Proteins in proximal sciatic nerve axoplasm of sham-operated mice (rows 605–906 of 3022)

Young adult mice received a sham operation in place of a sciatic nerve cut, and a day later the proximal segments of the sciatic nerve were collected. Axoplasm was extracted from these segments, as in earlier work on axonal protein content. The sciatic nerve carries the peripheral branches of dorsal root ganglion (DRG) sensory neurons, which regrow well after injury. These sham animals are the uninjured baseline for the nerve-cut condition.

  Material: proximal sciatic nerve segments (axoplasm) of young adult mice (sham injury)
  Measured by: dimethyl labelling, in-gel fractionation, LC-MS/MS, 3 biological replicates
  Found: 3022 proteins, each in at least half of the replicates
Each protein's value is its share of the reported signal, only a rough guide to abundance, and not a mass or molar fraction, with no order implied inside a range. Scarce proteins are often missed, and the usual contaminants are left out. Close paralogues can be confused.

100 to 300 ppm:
  Alanyl-tRNA editing protein Aarsd1 (Aarsd1) [Q3THG9]
  3-ketoacyl-CoA thiolase, mitochondrial (Acaa2) [Q8BWT1]
  Acetyl-CoA carboxylase 1 (Acaca) [Q5SWU9]
  Actin-related protein 10 (Actr10) [Q9QZB7]
  Acylphosphatase-1 (Acyp1) [P56376]
  Beta-adducin (Add2) [Q9QYB8]
  Adenylosuccinate lyase (Adsl) [P54822]
  Adenylosuccinate synthetase isozyme 2 (Adss2) [P46664]
  Arf-GAP domain and FG repeat-containing protein 1 (Agfg1) [Q8K2K6]
  AH receptor-interacting protein (Aip) [O08915]
  1,5-anhydro-D-fructose reductase (Akr1e2) [Q9DCT1]
  Delta-aminolevulinic acid dehydratase (Alad) [P10518]
  AP-1 complex subunit gamma-1 (Ap1g1) [P22892]
  AP-1 complex subunit mu-1 (Ap1m1) [P35585]
  AP-2 complex subunit alpha-1 (Ap2a1) [P17426]
  AP-2 complex subunit mu (Ap2m1) [P84091]
  Apoptosis inhibitor 5 (Api5) [O35841]
  Beta-2-glycoprotein 1 (Apoh) [Q01339]
  Adenine phosphoribosyltransferase (Aprt) [P08030]
  Coatomer subunit delta (Arcn1) [Q5XJY5]
  Rho GTPase-activating protein 1 (Arhgap1) [Q5FWK3]
  Rho GTPase-activating protein 35 (Arhgap35) [Q91YM2]
  Rho guanine nucleotide exchange factor 10 (Arhgef10) [Q8C033]
  Argininosuccinate synthase (Ass1) [P16460]
  Copper transport protein ATOX1 (Atox1) [O08997]
  Sodium/potassium-transporting ATPase subunit alpha-1 (Atp1a1) [Q8VDN2]
  Sodium/potassium-transporting ATPase subunit alpha-2 (Atp1a2) [Q6PIE5]
  ATP synthase F(1) complex subunit alpha, mitochondrial (Atp5f1a) [Q03265]
  ATP synthase F(1) complex catalytic subunit beta, mitochondrial (Atp5f1b) [P56480]
  V-type proton ATPase subunit H (Atp6v1h) [Q8BVE3]
  BAG family molecular chaperone regulator 3 (Bag3) [Q9JLV1]
  Branched-chain-amino-acid aminotransferase, cytosolic (Bcat1) [P24288]
  Myc box-dependent-interacting protein 1 (Bin1) [O08539]
  Biliverdin reductase A (Blvra) [Q9CY64]
  BRO1 domain-containing protein BROX (Brox) [Q8K2Q7]
  Complement C4-B (C4b) [P01029]
  Carbonic anhydrase 2 (Ca2) [P00920]
  Calretinin (Calb2) [Q08331]
  Cysteine--tRNA ligase, cytoplasmic (Cars1) [Q9ER72]
  Catalase (Cat) [P24270]
  Caveolae-associated protein 3 (Cavin3) [Q91VJ2]
  Hsp90 co-chaperone Cdc37 (Cdc37) [Q61081]
  Cell division control protein 42 homolog (Cdc42) [P60766]
  Protein CDV3 (Cdv3) [Q4VAA2]
  Carboxylesterase 1C (Ces1c) [P23953]
  Complement factor B (Cfb) [P04186]
  Cysteine and histidine-rich domain-containing protein 1 (Chordc1) [Q9D1P4]
  Carboxymethylenebutenolidase homolog (Cmbl) [Q8R1G2]
  CB1 cannabinoid receptor-interacting protein 1 (Cnrip1) [Q5M8N0]
  Contactin-2 (Cntn2) [Q61330]
  Collagen alpha-1(IV) chain (Col4a1) [P02463]
  Collagen alpha-2(IV) chain (Col4a2) [P08122]
  Coatomer subunit alpha (Copa) [Q8CIE6]
  Coatomer subunit beta' (Copb2) [O55029]
  COP9 signalosome complex subunit 3 (Cops3) [O88543]
  COP9 signalosome complex subunit 5 (Cops5) [O35864]
  COP9 signalosome complex subunit 6 (Cops6) [O88545]
  COP9 signalosome complex subunit 7a (Cops7a) [Q9CZ04]
  COP9 signalosome complex subunit 8 (Cops8) [Q8VBV7]
  Coronin-7 (Coro7) [Q9D2V7]
  Copine-3 (Cpne3) [Q8BT60]
  Cysteine sulfinic acid decarboxylase (Csad) [Q9DBE0]
  Cold shock domain-containing protein E1 (Csde1) [Q91W50]
  Cysteine and glycine-rich protein 2 (Csrp2) [P97314]
  Cystatin-B (Cstb) [Q62426]
  Catenin alpha-1 (Ctnna1) [P26231]
  Cullin-1 (Cul1) [Q9WTX6]
  Cullin-3 (Cul3) [Q9JLV5]
  Cytochrome c, somatic (Cycs) [P62897]
  Cytoplasmic FMR1-interacting protein 1 (Cyfip1) [Q7TMB8]
  CYFIP-related Rac1 interactor B (Cyrib) [Q921M7]
  Drebrin (Dbn1) [Q9QXS6]
  m7GpppX diphosphatase (Dcps) [Q9DAR7]
  Dynactin subunit 3 (Dctn3) [Q9Z0Y1]
  Dynactin subunit 4 (Dctn4) [Q8CBY8]
  Trans-1,2-dihydrobenzene-1,2-diol dehydrogenase (Dhdh) [Q9DBB8]
  DnaJ homolog subfamily A member 1 (Dnaja1) [P63037]
  DnaJ homolog subfamily A member 2 (Dnaja2) [Q9QYJ0]
  Cytoplasmic dynein 1 intermediate chain 1 (Dync1i1) [O88485]
  Dynein light chain roadblock-type 1 (Dynlrb1) [P62627]
  Proteasome adapter and scaffold protein ECM29 (Ecpas) [Q6PDI5]
  Eukaryotic translation initiation factor 2 subunit 1 (Eif2s1) [Q6ZWX6]
  Eukaryotic translation initiation factor 3 subunit A (Eif3a) [P23116]
  Eukaryotic translation initiation factor 3 subunit E (Eif3e) [P60229]
  Eukaryotic translation initiation factor 3 subunit F (Eif3f) [Q9DCH4]
  Eukaryotic translation initiation factor 3 subunit H (Eif3h) [Q91WK2]
  Eukaryotic translation initiation factor 3 subunit L (Eif3l) [Q8QZY1]
  Elongin-C (Eloc) [P83940]
  ENSMUSP00000002572
  ENSMUSP00000024974
  ENSMUSP00000038755
  ENSMUSP00000048469
  ENSMUSP00000062392
  ENSMUSP00000070865
  ENSMUSP00000086716
  ENSMUSP00000096096
  ENSMUSP00000100214
  ENSMUSP00000100216
  ENSMUSP00000100222
  ENSMUSP00000102381
  ENSMUSP00000108260
  ENSMUSP00000110673
  ENSMUSP00000114522
  ENSMUSP00000116582
  ENSMUSP00000119275
  ENSMUSP00000121358
  ENSMUSP00000130717
  ENSMUSP00000132780
  ENSMUSP00000136363
  ENSMUSP00000136557
  ENSMUSP00000139261
  ENSMUSP00000141063
  Fumarylacetoacetase (Fah) [P35505]
  Phenylalanine--tRNA ligase beta subunit (Farsb) [Q9WUA2]
  Fibulin-5 (Fbln5) [Q9WVH9]
  Four and a half LIM domains protein 1 (Fhl1) [P97447]
  Mitochondrial fission 1 protein (Fis1) [Q9CQ92]
  Protein farnesyltransferase/geranylgeranyltransferase type-1 subunit alpha (Fnta) [Q61239]
  FERM domain-containing protein 8 (Frmd8) [Q3UFK8]
  FSD1-like protein (Fsd1l) [Q8BYN5]
  GRB2-associated-binding protein 1 (Gab1) [Q9QYY0]
  Gamma-aminobutyric acid receptor-associated protein-like 2 (Gabarapl2) [P60521]
  Galactokinase (Galk1) [Q9R0N0]
  Guanylate-binding protein 2 (Gbp2) [Q9Z0E6]
  Vitamin D-binding protein (Gc) [P21614]
  Glutamate--cysteine ligase regulatory subunit (Gclm) [O09172]
  Glutamine synthetase (Glul) [P15105]
  Guanine nucleotide-binding protein G(i) subunit alpha-2 (Gnai2) [P08752]
  Guanine nucleotide-binding protein G(o) subunit alpha (Gnao1) [P18872]
  Guanine nucleotide-binding protein G(q) subunit alpha (Gnaq) [P21279]
  Guanine nucleotide-binding protein G(s) subunit alpha isoforms short (Gnas) [P63094]
  Glypican-1 (Gpc1) [Q9QZF2]
  Glypican-6 (Gpc6) [Q9R087]
  Glutathione peroxidase 1 (Gpx1) [P11352]
  Growth factor receptor-bound protein 2 (Grb2) [Q60631]
  Glyoxylate reductase/hydroxypyruvate reductase (Grhpr) [Q91Z53]
  Glutathione reductase, mitochondrial (Gsr) [P47791]
  Glutathione S-transferase omega-1 (Gsto1) [O09131]
  Glutathione S-transferase theta-1 (Gstt1) [Q64471]
  Maleylacetoacetate isomerase (Gstz1) [Q9WVL0]
  Glycogenin-1 (Gyg1) [Q9R062]
  Histone H2B type 2-B (H2bc18/H2bc7/H2bc12/…) [Q64525]
  Histone H4 (H4c1) [P62806]
  Vigilin (Hdlbp) [Q8VDJ3]
  Huntingtin-interacting protein 1 (Hip1) [Q8VD75]
  Heterogeneous nuclear ribonucleoprotein A0 (Hnrnpa0) [Q9CX86]
  Heterogeneous nuclear ribonucleoprotein F (Hnrnpf) [Q9Z2X1]
  Hippocalcin-like protein 1 (Hpcal1) [P62748]
  Endoplasmin (Hsp90b1) [P08113]
  Heat shock 70 kDa protein 12B (Hspa12b) [Q9CZJ2]
  Importin-7 (Ipo7) [Q9EPL8]
  Ras GTPase-activating-like protein IQGAP2 (Iqgap2) [Q3UQ44]
  Immunoglobulin superfamily containing leucine-rich repeat protein (Islr) [Q6GU68]
  Isochorismatase domain-containing protein 1 (Isoc1) [Q91V64]
  IST1 homolog (Ist1) [Q9CX00]
  Integrin beta-1 (Itgb1) [P09055]
  Far upstream element-binding protein 2 (Khsrp) [Q3U0V1]
  Kinesin-1 heavy chain (Kif5b) [Q61768]
  Kininogen-1 (Kng1) [O08677]
  Importin subunit alpha-3 (Kpna4) [O35343]
  Glutathione S-transferase LANCL1 (Lancl1) [O89112]
  Leucine--tRNA ligase, cytoplasmic (Lars1) [Q8BMJ2]
  Leucine-rich repeat LGI family member 3 (Lgi3) [Q8K406]
  E3 ubiquitin-protein ligase LRSAM1 (Lrsam1) [Q80ZI6]
  Lysozyme C-2 (Lyz2) [P08905]
  Leucine zipper transcription factor-like protein 1 (Lztfl1) [Q9JHQ5]
  Dual specificity mitogen-activated protein kinase kinase 1 (Map2k1) [P31938]
  [F-actin]-monooxygenase MICAL1 (Mical1) [Q8VDP3]
  55 kDa erythrocyte membrane protein (Mpp1) [P70290]
  S-methyl-5'-thioadenosine phosphorylase (Mtap) [Q9CQ65]
  Myotrophin (Mtpn) [P62774]
  Murinoglobulin-1 (Mug1) [P28665]
  Myosin-10 (Myh10) [Q61879]
  Unconventional myosin-XVIIIa (Myo18a) [Q9JMH9]
  N-acetylated-alpha-linked acidic dipeptidase 2 (Naalad2) [Q9CZR2]
  Nascent polypeptide-associated complex subunit alpha (Naca) [Q60817]
  N-acetylneuraminate-9-phosphate synthase (Nans) [Q99J77]
  Alpha-soluble NSF attachment protein (Napa) [Q9DB05]
  Beta-soluble NSF attachment protein (Napb) [P28663]
  NAD(P)H-hydrate epimerase (Naxe) [Q8K4Z3]
  Nck-associated protein 1 (Nckap1) [P28660]
  NCK-interacting protein with SH3 domain (Nckipsd) [Q9ESJ4]
  Protein NDRG2 (Ndrg2) [Q9QYG0]
  Serine/threonine-protein kinase Nek7 (Nek7) [Q9ES74]
  Protein Niban 1 (Niban1) [Q3UW53]
  Nuclear protein localization protein 4 homolog (Nploc4) [P60670]
  Nucleophosmin (Npm1) [Q61937]
  Ribosyldihydronicotinamide dehydrogenase [quinone] (Nqo2) [Q9JI75]
  Diphosphoinositol polyphosphate phosphohydrolase 1 (Nudt3) [Q9JI46]
  Nuclear transport factor 2 (Nutf2) [P61971]
  Oxysterol-binding protein 1 (Osbp) [Q3B7Z2]
  Serine/threonine-protein kinase OSR1 (Oxsr1) [Q6P9R2]
  Polyadenylate-binding protein 1 (Pabpc1) [P29341]
  Platelet-activating factor acetylhydrolase IB subunit alpha1 (Pafah1b3) [Q61205]
  Bifunctional phosphoribosylaminoimidazole carboxylase/phosphoribosylaminoimidazole succinocarboxamide synthetase (Paics) [Q9DCL9]
  Serine/threonine-protein kinase PAK 2 (Pak2) [Q8CIN4]
  Protein PALS2 (Pals2) [Q9JLB0]
  Beta-parvin (Parvb) [Q9ES46]
  Poly(rC)-binding protein 2 (Pcbp2) [Q61990]
  Pyridoxal kinase (Pdxk) [Q8K183]
  Platelet factor 4 (Pf4) [Q9Z126]
  Prefoldin subunit 2 (Pfdn2) [O70591]
  ATP-dependent 6-phosphofructokinase, liver type (Pfkl) [P12382]
  Glycerol-3-phosphate phosphatase (Pgp) [Q8CHP8]
  Phosphatidylinositol-binding clathrin assembly protein (Picalm) [Q7M6Y3]
  Peptidyl-prolyl cis-trans isomerase NIMA-interacting 1 (Pin1) [Q9QUR7]
  1-phosphatidylinositol 4,5-bisphosphate phosphodiesterase beta-1 (Plcb1) [Q9Z1B3]
  Myelin proteolipid protein (Plp1) [P60202]
  Pyridoxal phosphate homeostasis protein (Plpbp) [Q9Z2Y8]
  Serine/threonine-protein phosphatase 2A 55 kDa regulatory subunit B alpha isoform (Ppp2r2a) [Q6P1F6]
  Calcineurin subunit B type 1 (Ppp3r1) [Q63810]
  Serine/threonine-protein phosphatase 5 (Ppp5c) [Q60676]
  cAMP-dependent protein kinase type II-beta regulatory subunit (Prkar2b) [P31324]
  Protein arginine N-methyltransferase 1 (Prmt1) [Q9JIF0]
  Phosphoribosyl pyrophosphate synthase-associated protein 2 (Prpsap2) [Q8R574]
  26S proteasome regulatory subunit 6A (Psmc3) [O88685]
  26S proteasome regulatory subunit 6B (Psmc4) [P54775]
  26S proteasome regulatory subunit 8 (Psmc5) [P62196]
  26S proteasome regulatory subunit 10B (Psmc6) [P62334]
  26S proteasome non-ATPase regulatory subunit 12 (Psmd12) [Q9D8W5]
  26S proteasome non-ATPase regulatory subunit 3 (Psmd3) [P14685]
  26S proteasome non-ATPase regulatory subunit 6 (Psmd6) [Q99JI4]
  26S proteasome non-ATPase regulatory subunit 8 (Psmd8) [Q9CX56]
  Polypyrimidine tract-binding protein 1 (Ptbp1) [P17225]
  Prostaglandin reductase 1 (Ptgr1) [Q91YR9]
  Prostaglandin reductase 2 (Ptgr2) [Q8VDQ1]
  Tyrosine-protein phosphatase non-receptor type 11 (Ptpn11) [P35235]
  Poly(U)-binding-splicing factor PUF60 (Puf60) [Q3UEB3]
  Transcriptional regulator protein Pur-beta (Purb) [O35295]
  Ester hydrolase C11orf54 homolog (Q91V76)
  KH domain-containing RNA-binding protein QKI (Qki) [Q9QYS9]
  Rab GTPase-binding effector protein 1 (Rabep1) [O35551]
  Retinol-binding protein 1 (Rbp1) [Q00915]
  Protein RCC2 (Rcc2) [Q8BK67]
  2-iminobutanoate/2-iminopropanoate deaminase (Rida) [P52760]
  Aminopeptidase B (Rnpep) [Q8VCT3]
  Large ribosomal subunit protein uL5 (Rpl11) [Q9CXW4]
  Large ribosomal subunit protein uL23 (Rpl23a) [P62751]
  Large ribosomal subunit protein eL30 (Rpl30) [P62889]
  Large ribosomal subunit protein eL31 (Rpl31) [P62900]
  Large ribosomal subunit protein uL10 (Rplp0) [P14869]
  Large ribosomal subunit protein P1 (Rplp1) [P47955]
  Small ribosomal subunit protein uS15 (Rps13) [P62301]
  Small ribosomal subunit protein uS9 (Rps16) [P14131]
  Small ribosomal subunit protein uS13 (Rps18) [P62270]
  Small ribosomal subunit protein uS7 (Rps5) [P97461]
  RuvB-like 2 (Ruvbl2) [Q9WTM5]
  Protein S100-A13 (S100a13) [P97352]
  SUMO-activating enzyme subunit 1 (Sae1) [Q9R1T2]
  Sterol carrier protein 2 (Scp2) [P32020]
  Protein transport protein Sec23A (Sec23a) [Q01405]
  Septin-2 (Septin2) [P42208]
  Septin-5 (Septin5) [Q9Z2Q6]
  Antithrombin-III (Serpinc1) [P32261]
  Plasma protease C1 inhibitor (Serping1) [P97290]
  Histone-lysine N-methyltransferase SETD7 (Setd7) [Q8VHL1]
  Small glutamine-rich tetratricopeptide repeat-containing protein alpha (Sgta) [Q8BJU0]
  SH3 domain-binding glutamic acid-rich-like protein 3 (Sh3bgrl3) [Q91VW3]
  Endophilin-A1 (Sh3gl2) [Q62420]
  Monocarboxylate transporter 1 (Slc16a1) [P53986]
  Solute carrier family 2, facilitated glucose transporter member 1 (Slc2a1) [P17809]
  Choline transporter-like protein 2 (Slc44a2) [Q8BY89]
  STE20-like serine/threonine-protein kinase (Slk) [O54988]
  Staphylococcal nuclease domain-containing protein 1 (Snd1) [Q78PY7]
  Beta-1-syntrophin (Sntb1) [Q99L88]
  Sorting nexin-5 (Snx5) [Q9D8U8]
  C-Jun-amino-terminal kinase-interacting protein 4 (Spag9) [Q58A65]
  Spartin (Spart) [Q8R1X6]
  Serine/arginine-rich splicing factor 3 (Srsf3) [P84104]
  STE20/SPS1-related proline-alanine-rich protein kinase (Stk39) [Q9Z1W9]
  Stathmin-2 (Stmn2) [P55821]
  Sulfotransferase 4A1 (Sult4a1) [P63046]
  Tax1-binding protein 3 (Tax1bp3) [Q9DBG9]
  TBC1 domain family member 9B (Tbc1d9b) [Q5SVR0]
  Tubulin-folding cofactor B (Tbcb) [Q9D1E6]
  Tyrosine 3-monooxygenase (Th) [P24529]
  Tight junction protein 2 (Tjp2) [Q9Z0U1]
  Tropomodulin-2 (Tmod2) [Q9JKK7]
  Tensin-1 (Tns1) [E9Q0S6]
  TOM1-like protein 2 (Tom1l2) [Q5SRX1]
  Mitochondrial import receptor subunit TOM34 (Tomm34) [Q9CYG7]
  Transformer-2 protein homolog beta (Tra2b) [P62996]
  Cdc42-interacting protein 4 (Trip10) [Q8CJ53]
  Translin (Tsn) [Q62348]
  Tubulin--tyrosine ligase-like protein 12 (Ttll12) [Q3UDE2]
  Tubulin beta-6 chain (Tubb6) [Q922F4]
  Twinfilin-1 (Twf1) [Q91YR1]
  Twinfilin-2 (Twf2) [Q9Z0P5]
  Thioredoxin domain-containing protein 17 (Txndc17) [Q9CQM5]
  UDP-N-acetylhexosamine pyrophosphorylase-like protein 1 (Uap1l1) [Q3TW96]
  SUMO-activating enzyme subunit 2 (Uba2) [Q9Z1F9]
  NEDD8-activating enzyme E1 catalytic subunit (Uba3) [Q8C878]
  Ubiquitin-like modifier-activating enzyme 6 (Uba6) [Q8C7R4]
  SUMO-conjugating enzyme UBC9 (Ube2i) [P63280]
  Ubiquitin-conjugating enzyme E2 K (Ube2k) [P61087]
  E3 ubiquitin-protein ligase UBR4 (Ubr4) [A2AN08]
  Ubiquitin-fold modifier-conjugating enzyme 1 (Ufc1) [Q9CR09]
  Ubiquitin recognition factor in ER-associated degradation protein 1 (Ufd1) [P70362]
  General vesicular transport factor p115 (Uso1) [Q9Z1Z0]
  Visinin-like protein 1 (Vsnl1) [P62761]
  WW domain-binding protein 2 (Wbp2) [P97765]
  Synaptobrevin homolog YKT6 (Ykt6) [Q9CQW1]